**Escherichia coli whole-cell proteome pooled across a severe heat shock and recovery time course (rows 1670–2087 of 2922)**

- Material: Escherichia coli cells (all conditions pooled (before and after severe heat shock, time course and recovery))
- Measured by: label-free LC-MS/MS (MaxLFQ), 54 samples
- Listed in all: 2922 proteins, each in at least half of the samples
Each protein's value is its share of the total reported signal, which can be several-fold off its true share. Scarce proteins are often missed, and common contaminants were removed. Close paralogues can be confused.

gene,protein,abundance (ppm),seen_in
yqaB,Fructose-1-phosphate phosphatase YqaB,89,54/54
treR,HTH-type transcriptional regulator TreR,89,54/54
yedP,Mannosyl-3-phosphoglycerate phosphatase,88,54/54
yceI,Protein YceI,88,54/54
rmuC,DNA recombination protein RmuC,88,54/54
yciZ,UPF0509 protein YciZ,88,36/54
cysD,Sulfate adenylyltransferase subunit 2,88,51/54
ydeP,Protein YdeP,88,46/54
bssS,Biofilm regulator BssS,88,47/54
entC,Isochorismate synthase EntC,88,52/54
astD,N-succinylglutamate 5-semialdehyde dehydrogenase,88,52/54
zntR,HTH-type transcriptional regulator ZntR,88,54/54
yggS,Pyridoxal phosphate homeostasis protein,88,53/54
hisA,1-(5-phosphoribosyl)-5-[(5-phosphoribosylamino)methylideneamino] imidazole-4-carboxamide isomerase,87,54/54
nanM,N-acetylneuraminate epimerase,87,54/54
erfK,"Probable L,D-transpeptidase ErfK/SrfK",87,54/54
galT,Galactose-1-phosphate uridylyltransferase,87,54/54
dppD,Dipeptide transport ATP-binding protein DppD,87,54/54
purE,N5-carboxyaminoimidazole ribonucleotide mutase,87,54/54
dgkA,Diacylglycerol kinase,87,54/54
pdhR,Pyruvate dehydrogenase complex repressor,87,54/54
yfiC,tRNA1(Val) (adenine(37)-N6)-methyltransferase,86,54/54
slmA,Nucleoid occlusion factor SlmA,86,54/54
waaY,Lipopolysaccharide core heptose(II) kinase WaaY,86,54/54
uxaA,Altronate dehydratase,86,54/54
purM,Phosphoribosylformylglycinamidine cyclo-ligase,86,54/54
nrdR,Transcriptional repressor NrdR,86,54/54
exbD,Biopolymer transport protein ExbD,86,54/54
yeaY,Uncharacterized lipoprotein YeaY,86,54/54
ychJ,UPF0225 protein YchJ,86,54/54
ravA,Regulatory ATPase RavA,86,54/54
lamB,Maltoporin,86,54/54
ubiC,Chorismate pyruvate-lyase,85,54/54
rlmA,23S rRNA (guanine(745)-N(1))-methyltransferase,85,54/54
atl,DNA base-flipping protein,85,51/54
artQ,Arginine ABC transporter permease protein ArtQ,85,54/54
dam,DNA adenine methylase,85,54/54
kup,Low affinity potassium transport system protein Kup,85,54/54
letB,Lipophilic envelope-spanning tunnel protein B,85,54/54
ydhJ,Uncharacterized protein YdhJ,85,54/54
helD,DNA helicase IV,85,54/54
ycgN,UPF0260 protein YcgN,85,54/54
ynjB,Protein YnjB,85,54/54
ybdL,Methionine aminotransferase,85,54/54
trmL,tRNA (cytidine(34)-2'-O)-methyltransferase,85,54/54
csdE,Sulfur acceptor protein CsdE,85,54/54
ulaG,Probable L-ascorbate-6-phosphate lactonase UlaG,85,54/54
phoB,Phosphate regulon transcriptional regulatory protein PhoB,85,54/54
selA,L-seryl-tRNA(Sec) selenium transferase,85,54/54
cmoM,tRNA 5-carboxymethoxyuridine methyltransferase,84,54/54
yggE,Uncharacterized protein YggE,84,54/54
hisC,Histidinol-phosphate aminotransferase,84,54/54
holD,DNA polymerase III subunit psi,84,54/54
rmf,Ribosome modulation factor,84,42/54
yrdD,Uncharacterized protein YrdD,84,54/54
hfq,RNA-binding protein Hfq,84,54/54
holE,DNA polymerase III subunit theta,84,54/54
fadE,Acyl-coenzyme A dehydrogenase,84,54/54
nuoK,NADH-quinone oxidoreductase subunit K,84,52/54
evgS,Sensor protein EvgS,84,52/54
glaR,HTH-type transcriptional repressor GlaR,84,53/54
cycA,D-serine/D-alanine/glycine transporter,84,54/54
dedA,Protein DedA,83,54/54
yggU,UPF0235 protein YggU,83,54/54
gluQ,Glutamyl-Q tRNA(Asp) synthetase,83,54/54
yfcD,Uncharacterized Nudix hydrolase YfcD,83,54/54
yobH,Uncharacterized protein YobH,83,54/54
yodC,Uncharacterized protein YodC,83,54/54
menH,"2-succinyl-6-hydroxy-2,4-cyclohexadiene-1-carboxylate synthase",83,54/54
alkA,DNA-3-methyladenine glycosylase 2,83,54/54
kch,Voltage-gated potassium channel Kch,83,54/54
ampD,"1,6-anhydro-N-acetylmuramyl-L-alanine amidase AmpD",83,54/54
yebO,Uncharacterized protein YebO,83,54/54
ygfF,Uncharacterized oxidoreductase YgfF,83,54/54
mltB,Membrane-bound lytic murein transglycosylase B,83,54/54
gsiA,Glutathione import ATP-binding protein GsiA,82,54/54
ispU,"Ditrans,polycis-undecaprenyl-diphosphate synthase ((2E,6E)-farnesyl-diphosphate specific)",82,54/54
yigI,Medium/long-chain acyl-CoA thioesterase YigI,82,54/54
nudC,NAD-capped RNA hydrolase NudC,82,54/54
glxR,2-hydroxy-3-oxopropionate reductase,82,41/54
ampH,D-alanyl-D-alanine-carboxypeptidase/endopeptidase AmpH,82,54/54
dacB,D-alanyl-D-alanine carboxypeptidase DacB,82,54/54
araF,L-arabinose-binding periplasmic protein,82,54/54
waaO,Lipopolysaccharide glucosyltransferase WaaO,82,54/54
hexR,HTH-type transcriptional regulator HexR,82,54/54
yejM,Inner membrane protein YejM,82,54/54
alaC,Glutamate-pyruvate aminotransferase AlaC,82,54/54
srlR,Glucitol operon repressor,82,54/54
menD,2-succinyl-5-enolpyruvyl-6-hydroxy-3-cyclohexene-1-carboxylate synthase,81,54/54
dnaT,Replication restart protein DnaT,81,54/54
dcuB,Anaerobic C4-dicarboxylate transporter DcuB,81,54/54
hipB,Antitoxin HipB,81,51/54
hyi,Hydroxypyruvate isomerase,81,42/54
lldR,Putative L-lactate dehydrogenase operon regulatory protein,81,52/54
exuT,Hexuronate transporter,81,54/54
ypfH,Esterase YpfH,81,54/54
lysR,Transcriptional activator protein LysR,81,54/54
lhgD,L-2-hydroxyglutarate dehydrogenase,81,54/54
ynaE,Uncharacterized protein YnaE,81,53/54
hcxB,Hydroxycarboxylate dehydrogenase B,81,54/54
dadX,"Alanine racemase, catabolic",81,54/54
yehD,Uncharacterized fimbrial-like protein YehD,81,50/54
menF,Isochorismate synthase MenF,81,54/54
hybD,Hydrogenase 2 maturation protease,80,54/54
idnO,5-keto-D-gluconate 5-reductase,80,54/54
mltA,Membrane-bound lytic murein transglycosylase A,80,54/54
ydiH,Uncharacterized protein YdiH,80,54/54
ybfE,Uncharacterized protein YbfE,80,54/54
yidE,Putative transport protein YidE,80,54/54
ddpA,"Probable D,D-dipeptide-binding periplasmic protein DdpA",79,54/54
ykgE,Uncharacterized protein YkgE,79,54/54
nlpI,Lipoprotein NlpI,79,54/54
yafK,"Putative L,D-transpeptidase YafK",79,49/54
yjjG,Pyrimidine 5'-nucleotidase YjjG,79,54/54
acpS,Holo-[acyl-carrier-protein] synthase,79,54/54
selO,Protein nucleotidyltransferase SelO,79,54/54
proW,Glycine betaine/proline betaine transport system permease protein ProW,79,48/54
xylF,D-xylose-binding periplasmic protein,79,54/54
yeaH,UPF0229 protein YeaH,78,54/54
cohE,Prophage repressor CohE,78,54/54
uidA,Beta-glucuronidase,78,53/54
prkB,Probable phosphoribulokinase,78,54/54
ycaC,Probable hydrolase YcaC,78,54/54
fadJ,Fatty acid oxidation complex subunit alpha,78,54/54
hisH,Imidazole glycerol phosphate synthase subunit HisH,78,54/54
sbp,Sulfate-binding protein,78,47/54
tolR,Tol-Pal system protein TolR,78,54/54
ubiJ,Ubiquinone biosynthesis accessory factor UbiJ,78,54/54
glxK,Glycerate 3-kinase,78,54/54
yegS,Lipid kinase YegS,78,54/54
lapB,Lipopolysaccharide assembly protein B,78,54/54
pxpB,5-oxoprolinase subunit B,78,54/54
cueO,Multicopper oxidase CueO,78,54/54
putP,Sodium/proline symporter,78,54/54
mdtK,Multidrug resistance protein MdtK,77,54/54
deoR,Deoxyribose operon repressor,77,54/54
feaB,Phenylacetaldehyde dehydrogenase,77,54/54
pqiA,Intermembrane transport protein PqiA,77,41/54
yebY,Uncharacterized protein YebY,77,54/54
decR,DNA-binding transcriptional activator DecR,77,54/54
ybiX,PKHD-type hydroxylase YbiX,77,53/54
moeB,Molybdopterin-synthase adenylyltransferase,77,54/54
waaJ,"Lipopolysaccharide 1,2-glucosyltransferase",77,54/54
cpxP,Periplasmic protein CpxP,76,54/54
yaeQ,Uncharacterized protein YaeQ,76,54/54
ghxP,Guanine/hypoxanthine permease GhxP,76,54/54
yjjU,Uncharacterized protein YjjU,76,54/54
csdA,Cysteine desulfurase CsdA,76,54/54
ggaR,HTH-type transcriptional regulator GgaR,76,54/54
rayT,REP-associated tyrosine transposase,76,39/54
rsxB,Ion-translocating oxidoreductase complex subunit B,76,53/54
ydjF,Uncharacterized HTH-type transcriptional regulator YdjF,76,54/54
dcyD,D-cysteine desulfhydrase,76,54/54
ftsQ,Cell division protein FtsQ,76,48/54
hypE,Carbamoyl dehydratase HypE,76,54/54
yneJ,Uncharacterized HTH-type transcriptional regulator YneJ,76,53/54
ulaD,3-keto-L-gulonate-6-phosphate decarboxylase UlaD,76,54/54
nsrR,HTH-type transcriptional repressor NsrR,76,54/54
yidR,Uncharacterized protein YidR,76,54/54
focA,Formate channel FocA,76,54/54
fadH,"2,4-dienoyl-CoA reductase [(2E)-enoyl-CoA-producing]",75,54/54
mepS,Murein DD-endopeptidase MepS/Murein LD-carboxypeptidase,75,44/54
trg,Methyl-accepting chemotaxis protein III,75,44/54
fadB,Fatty acid oxidation complex subunit alpha,75,54/54
glnG,DNA-binding transcriptional regulator NtrC,75,54/54
insL1,Putative transposase InsL for insertion sequence element IS186A,75,54/54
sanA,Protein SanA,75,54/54
cspB,Cold shock-like protein CspB,75,44/54
frdD,Fumarate reductase subunit D,75,47/54
yhjD,Inner membrane protein YhjD,75,54/54
yciW,Uncharacterized protein YciW,75,49/54
yoaE,UPF0053 inner membrane protein YoaE,75,54/54
yegD,Uncharacterized chaperone protein YegD,74,54/54
nagK,N-acetyl-D-glucosamine kinase,74,54/54
recE,Exodeoxyribonuclease 8,74,36/54
grxA,Glutaredoxin 1,74,54/54
trpR,Trp operon repressor,74,54/54
puuR,HTH-type transcriptional regulator PuuR,74,54/54
epmC,Elongation factor P lysine hydroxylase,74,54/54
malY,Protein MalY,73,54/54
fepA,Ferrienterobactin receptor,73,54/54
glnP,Glutamine transport system permease protein GlnP,73,54/54
btuD,Vitamin B12 import ATP-binding protein BtuD,73,54/54
pbpG,D-alanyl-D-alanine endopeptidase,73,53/54
btsR,Transcriptional regulatory protein BtsR,73,54/54
agaR,Putative aga operon transcriptional repressor,73,54/54
pliG,Inhibitor of g-type lysozyme,73,54/54
yebE,Inner membrane protein YebE,73,54/54
mnmC,tRNA 5-methylaminomethyl-2-thiouridine biosynthesis bifunctional protein MnmC,73,54/54
yjgM,Uncharacterized N-acetyltransferase YjgM,73,54/54
sdiA,Regulatory protein SdiA,73,54/54
rspR,HTH-type transcriptional repressor RspR,73,54/54
waaC,Lipopolysaccharide heptosyltransferase 1,73,54/54
ycjX,Ras-like GTPase YcjX,73,54/54
cheW,Chemotaxis protein CheW,73,51/54
ycjF,UPF0283 membrane protein YcjF,72,54/54
lgt,Phosphatidylglycerol--prolipoprotein diacylglyceryl transferase,72,54/54
rbbA,Ribosome-associated ATPase,72,53/54
tapT,tRNA-uridine aminocarboxypropyltransferase,72,54/54
xapR,HTH-type transcriptional regulator XapR,72,53/54
flgM,Negative regulator of flagellin synthesis,72,54/54
mog,Molybdopterin adenylyltransferase,72,54/54
mraZ,Transcriptional regulator MraZ,72,54/54
pxpA,5-oxoprolinase subunit A,72,54/54
yefM,Antitoxin YefM,72,54/54
uacR,Putative uric acid sigma-54-dependent transcriptional regulator UacR,72,54/54
hycI,Hydrogenase 3 maturation protease,72,54/54
mrdA,"Peptidoglycan D,D-transpeptidase MrdA",72,54/54
malX,PTS system maltose-specific EIICB component,72,54/54
ybdG,Mechanosensing system component YbdG,72,54/54
avtA,Valine--pyruvate aminotransferase,72,54/54
flgI,Flagellar P-ring protein,71,49/54
edd,Phosphogluconate dehydratase,71,54/54
chbA,"PTS system N,N'-diacetylchitobiose-specific EIIA component",71,54/54
galR,HTH-type transcriptional regulator GalR,71,54/54
yjbQ,UPF0047 protein YjbQ,71,41/54
marA,Multiple antibiotic resistance protein MarA,71,40/54
rnhB,Ribonuclease HII,71,54/54
yheV,Uncharacterized protein YheV,71,54/54
ubiD,3-octaprenyl-4-hydroxybenzoate carboxy-lyase,70,54/54
nlpE,Lipoprotein NlpE,70,54/54
mtfA,Mlc titration factor A,70,54/54
kdsC,3-deoxy-D-manno-octulosonate 8-phosphate phosphatase KdsC,70,54/54
ybhB,UPF0098 protein YbhB,70,54/54
envC,Murein hydrolase activator EnvC,70,54/54
fadD,Long-chain-fatty-acid--CoA ligase,70,54/54
yfcH,Epimerase family protein YfcH,70,54/54
araG,Arabinose import ATP-binding protein AraG,70,54/54
ccmH,Cytochrome c-type biogenesis protein CcmH,70,49/54
apaG,Protein ApaG,70,54/54
prmC,Release factor glutamine methyltransferase,70,54/54
caiB,L-carnitine CoA-transferase,69,50/54
zapE,Cell division protein ZapE,69,54/54
glsA2,Glutaminase 2,69,54/54
mrr,Type IV methyl-directed restriction enzyme EcoKMrr,69,54/54
hypF,Carbamoyltransferase HypF,69,42/54
entF,Enterobactin synthase component F,69,53/54
ybbA,Uncharacterized ABC transporter ATP-binding protein YbbA,69,54/54
ybaM,Uncharacterized protein YbaM,69,54/54
ykgF,Uncharacterized electron transport protein YkgF,69,54/54
ygaP,Thiosulfate sulfurtransferase YgaP,69,54/54
plsC,1-acyl-sn-glycerol-3-phosphate acyltransferase,69,54/54
ydjI,Uncharacterized protein YdjI,68,54/54
fabR,HTH-type transcriptional repressor FabR,68,54/54
phrB,Deoxyribodipyrimidine photo-lyase,68,54/54
srkA,Stress response kinase A,68,54/54
greB,Transcription elongation factor GreB,68,54/54
glpG,Rhomboid protease GlpG,68,54/54
epmB,"L-lysine 2,3-aminomutase",68,54/54
yqeG,Inner membrane transport protein YqeG,68,54/54
rsd,Regulator of sigma D,68,54/54
dkgB,Methylglyoxal reductase DkgB,68,54/54
mazG,Nucleoside triphosphate pyrophosphohydrolase,68,54/54
truC,tRNA pseudouridine synthase C,68,54/54
barA,Signal transduction histidine-protein kinase BarA,68,54/54
lpxT,Lipid A 1-diphosphate synthase,68,54/54
xylB,Xylulose kinase,68,54/54
selU,tRNA 2-selenouridine synthase,68,54/54
yiaG,Uncharacterized HTH-type transcriptional regulator YiaG,68,47/54
dnaC,Replicative helicase loader DnaC,68,54/54
fepB,Ferric enterobactin-binding periplasmic protein FepB,68,52/54
nanT,Sialic acid transporter NanT,68,45/54
yjiL,Uncharacterized protein YjiL,68,49/54
dsbB,Disulfide bond formation protein B,68,54/54
waaA,3-deoxy-D-manno-octulosonic acid transferase,67,54/54
ytfB,Cell division protein YtfB,67,54/54
yfcF,Glutathione S-transferase YfcF,67,54/54
dicA,HTH-type transcriptional regulator DicA,67,54/54
tesA,Thioesterase 1/protease 1/lysophospholipase L1,67,54/54
yigA,Uncharacterized protein YigA,67,54/54
phoQ,Sensor protein PhoQ,67,54/54
ratB,UPF0125 protein RatB,67,54/54
fliF,Flagellar M-ring protein,67,54/54
rimK,Ribosomal protein bS6--L-glutamate ligase,67,54/54
dtd,D-aminoacyl-tRNA deacylase,67,54/54
yjcO,Sel1-repeat-containing protein YjcO,67,53/54
yfgG,Protein YfgG,67,54/54
rffH,Glucose-1-phosphate thymidylyltransferase 2,66,54/54
purF,Amidophosphoribosyltransferase,66,54/54
fecA,Fe(3+) dicitrate transport protein FecA,66,54/54
waaF,Lipopolysaccharide heptosyltransferase 2,66,54/54
prlF,Antitoxin PrlF,66,54/54
yjgH,RutC family protein YjgH,66,52/54
yecJ,Uncharacterized protein YecJ,66,54/54
artJ,ABC transporter arginine-binding protein 1,66,54/54
envZ,Sensor histidine kinase EnvZ,66,54/54
yieK,Uncharacterized protein YieK,66,47/54
potD,Spermidine/putrescine-binding periplasmic protein,66,54/54
cysN,Sulfate adenylyltransferase subunit 1,66,54/54
metB,Cystathionine gamma-synthase,66,54/54
lacI,Lactose operon repressor,66,54/54
wbbL,Rhamnosyltransferase WbbL,65,47/54
nikR,Nickel-responsive regulator,65,54/54
ydhS,Uncharacterized protein YdhS,65,54/54
lsrR,Transcriptional regulator LsrR,65,54/54
dgcJ,Probable diguanylate cyclase DgcJ,65,54/54
xdhD,Probable hypoxanthine oxidase XdhD,65,54/54
mutL,DNA mismatch repair protein MutL,65,54/54
hybE,Hydrogenase-2 operon protein HybE,65,38/54
ugpQ,"Glycerophosphodiester phosphodiesterase, cytoplasmic",65,54/54
intA,Prophage integrase IntA,65,54/54
apaH,Bis(5'-nucleosyl)-tetraphosphatase [symmetrical],65,54/54
hiuH,5-hydroxyisourate hydrolase,65,54/54
yrfF,Putative membrane protein IgaA homolog,65,54/54
maa,Maltose O-acetyltransferase,65,54/54
gcl,Glyoxylate carboligase,65,49/54
ydcC,H repeat-associated putative transposase YdcC,65,34/54
cysZ,Sulfate transporter CysZ,64,54/54
uraA,Uracil permease,64,54/54
clsC,Cardiolipin synthase C,64,54/54
ybdK,Putative glutamate--cysteine ligase 2,64,54/54
nudJ,Phosphatase NudJ,64,54/54
bluF,Blue light- and temperature-regulated antirepressor BluF,64,54/54
dcm,DNA-cytosine methyltransferase,64,54/54
tdcA,HTH-type transcriptional regulator TdcA,64,47/54
kduI,4-deoxy-L-threo-5-hexosulose-uronate ketol-isomerase,64,52/54
feoB,Fe(2+) transporter FeoB,64,54/54
ytfK,Uncharacterized protein YtfK,64,48/54
nadK,NAD kinase,64,54/54
leuB,3-isopropylmalate dehydrogenase,64,54/54
cueR,HTH-type transcriptional regulator CueR,64,54/54
ybjT,Putative NAD(P)-binding protein YbjT,64,54/54
iaaA,Isoaspartyl peptidase,64,51/54
ybbO,Uncharacterized oxidoreductase YbbO,63,54/54
yecD,Isochorismatase family protein YecD,63,54/54
ybeY,Endoribonuclease YbeY,63,54/54
uxuR,Uxu operon transcriptional regulator,63,54/54
waaZ,Probable 3-deoxy-manno-octulosonic acid transferase,63,54/54
mltG,Endolytic murein transglycosylase,63,54/54
yodD,Uncharacterized protein YodD,63,54/54
nlpA,Lipoprotein 28,63,54/54
mlc,DNA-binding transcriptional repressor Mlc,63,54/54
glrK,Sensor histidine kinase GlrK,63,54/54
panD,Aspartate 1-decarboxylase,63,36/54
codA,Cytosine deaminase,62,54/54
murR,HTH-type transcriptional regulator MurR,62,54/54
dsbD,Thiol:disulfide interchange protein DsbD,62,54/54
lysC,Lysine-sensitive aspartokinase 3,62,54/54
rseA,Anti-sigma-E factor RseA,62,54/54
mutM,Formamidopyrimidine-DNA glycosylase,62,54/54
gcvA,Glycine cleavage system transcriptional activator,62,54/54
sufS,Cysteine desulfurase,62,54/54
yfcG,Disulfide-bond oxidoreductase YfcG,62,54/54
dnaQ,DNA polymerase III subunit epsilon,62,54/54
ybgC,Acyl-CoA thioester hydrolase YbgC,61,54/54
gutM,Glucitol operon activator protein,61,42/54
priA,Replication restart protein PriA,61,54/54
fdnH,"Formate dehydrogenase, nitrate-inducible, iron-sulfur subunit",61,49/54
ampE,Protein AmpE,61,54/54
ulaE,L-ribulose-5-phosphate 3-epimerase UlaE,61,46/54
csrD,RNase E specificity factor CsrD,61,54/54
recD,RecBCD enzyme subunit RecD,61,54/54
ydhR,Putative monooxygenase YdhR,61,54/54
aidB,Putative acyl-CoA dehydrogenase AidB,61,54/54
xdhB,Putative xanthine dehydrogenase FAD-binding subunit XdhB,61,54/54
murI,Glutamate racemase,61,54/54
baeS,Signal transduction histidine-protein kinase BaeS,61,54/54
xerD,Tyrosine recombinase XerD,61,54/54
fliG,Flagellar motor switch protein FliG,61,54/54
rsmD,Ribosomal RNA small subunit methyltransferase D,60,54/54
clpS,ATP-dependent Clp protease adapter protein ClpS,60,54/54
ytjB,Probable inner membrane protein Smp,60,54/54
ybjL,Putative transport protein YbjL,60,54/54
hisI,Histidine biosynthesis bifunctional protein HisIE,60,54/54
nadA,Quinolinate synthase,60,52/54
macB,Macrolide export ATP-binding/permease protein MacB,60,54/54
dusC,tRNA-dihydrouridine(16) synthase,60,54/54
dmsD,Tat proofreading chaperone DmsD,60,54/54
ygeR,Uncharacterized lipoprotein YgeR,60,54/54
ybhP,Uncharacterized protein YbhP,60,54/54
argD,Acetylornithine/succinyldiaminopimelate aminotransferase,60,54/54
sad,Succinate semialdehyde dehydrogenase [NAD(P)+] Sad,60,54/54
yjjJ,Toxin YjjJ,60,54/54
yfdI,Uncharacterized protein YfdI,60,54/54
ycgB,Uncharacterized protein YcgB,59,54/54
nhaR,Transcriptional activator protein NhaR,59,54/54
secE,Protein translocase subunit SecE,59,54/54
hpf,Ribosome hibernation promoting factor,59,54/54
yjbD,Uncharacterized protein YjbD,59,54/54
yagH,Putative beta-xylosidase,59,54/54
dcuR,Transcriptional regulatory protein DcuR,59,54/54
sprT,Protein SprT,59,39/54
ymgD,Uncharacterized protein YmgD,59,48/54
lsrA,Autoinducer 2 import ATP-binding protein LsrA,59,54/54
ydjG,NADH-specific methylglyoxal reductase,59,54/54
fliM,Flagellar motor switch protein FliM,59,53/54
psuG,Pseudouridine-5'-phosphate glycosidase,59,54/54
glnL,Sensory histidine kinase/phosphatase NtrB,59,54/54
lhr,Lhr helicase/uracil glycosylase,59,54/54
ygbT,CRISPR-associated endonuclease Cas1,59,35/54
ilvG,Putative acetolactate synthase isozyme 2 large subunit,59,53/54
cutC,PF03932 family protein CutC,59,54/54
ycjY,Uncharacterized protein YcjY,59,54/54
hprR,Transcriptional regulatory protein HprR,59,53/54
mhpE,4-hydroxy-2-oxovalerate aldolase,59,54/54
folB,Dihydroneopterin aldolase,59,33/54
yrbL,Uncharacterized protein YrbL,59,54/54
pheP,Phenylalanine-specific permease,59,54/54
allE,(S)-ureidoglycine aminohydrolase,58,54/54
mdtB,Multidrug resistance protein MdtB,58,54/54
menA,"1,4-dihydroxy-2-naphthoate octaprenyltransferase",58,54/54
yliI,Aldose sugar dehydrogenase YliI,58,53/54
paeA,Polyamine export protein,58,54/54
yfaZ,Outer membrane protein YfaZ,58,54/54
narJ,Nitrate reductase molybdenum cofactor assembly chaperone NarJ,58,54/54
rstB,Sensor protein RstB,58,53/54
mepA,Penicillin-insensitive murein endopeptidase,58,47/54
flgE,Flagellar hook protein FlgE,58,51/54
cedA,Cell division activator CedA,57,54/54
rnhA,Ribonuclease HI,57,54/54
yohF,Uncharacterized oxidoreductase YohF,57,54/54
tilS,tRNA(Ile)-lysidine synthase,57,54/54
fetB,Probable iron export permease protein FetB,57,54/54
pgpC,Phosphatidylglycerophosphatase C,57,51/54
pspF,Psp operon transcriptional activator,57,54/54
puuB,Gamma-glutamylputrescine oxidoreductase,57,47/54
livJ,Leu/Ile/Val-binding protein,57,54/54
ftsW,Probable peptidoglycan glycosyltransferase FtsW,57,42/54